**Coatomer subunit zeta (COPZ1) in Equus caballus [A0A5F5PKG9]**

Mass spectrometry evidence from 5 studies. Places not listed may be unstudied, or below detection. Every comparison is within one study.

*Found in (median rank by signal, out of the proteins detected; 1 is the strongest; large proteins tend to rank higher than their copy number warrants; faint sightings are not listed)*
- deep digital flexor tendon: #1200 of 3900 (1 study)
- superficial digital flexor tendon: #1300 of 4600 (1 study)
- endometrium: #880 of 2000 (1 study)
- common digital extensor tendon: #1300 of 3800 (1 study)
- myofibroblasts: #1300 of 3200 (1 study)
- right atrium: #1800 of 4800 (1 study)
- left atrium: #1800 of 4500 (1 study)
- articular cartilage: #1500 of 3000 (1 study)
- right ventricle: #2100 of 4600 (1 study)
- left ventricle: #2100 of 4500 (1 study)